# cox6b2 (Cytochrome c oxidase subunit) in Danio rerio

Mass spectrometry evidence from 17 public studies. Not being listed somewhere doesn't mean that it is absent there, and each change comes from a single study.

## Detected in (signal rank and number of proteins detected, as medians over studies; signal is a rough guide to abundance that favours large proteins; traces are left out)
atrium; no. 290 of 5300 (1 study)
heart; no. 140 of 1200 (1 study)
ventricle; no. 320 of 5000 (1 study)
endothelial cells; no. 300 of 2000 (1 study)
sperm; no. 470 of 4700 (1 study)
eye; no. 330 of 1700 (2 studies, 210 to 440)
tectum and habenula; no. 230 of 720 (1 study)
larval trunk; no. 690 of 5700 (1 study)
heart ventricle; no. 200 of 440 (1 study)
larva; no. 360 of 1300 (1 study)
embryo; no. 540 of 2700 (2 studies, 520 to 560)
telencephalon; no. 220 of 420 (2 studies, 72 to 370)
testis; no. 370 of 1100 (1 study)
medulla oblongata; no. 320 of 580 (1 study)
heart atrium; no. 470 of 830 (1 study)
liver; no. 1900 of 5200 (1 study)

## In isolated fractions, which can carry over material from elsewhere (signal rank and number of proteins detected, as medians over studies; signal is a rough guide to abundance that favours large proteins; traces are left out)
skeletal muscle, mitochondria; no. 250 of 1100 (1 study)
retina photoreceptors, outer segments; no. 280 of 1000 (1 study)

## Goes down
bbs1 knockout vs wild type — whole eyes of adult zebrafish — 1.9x (n=4)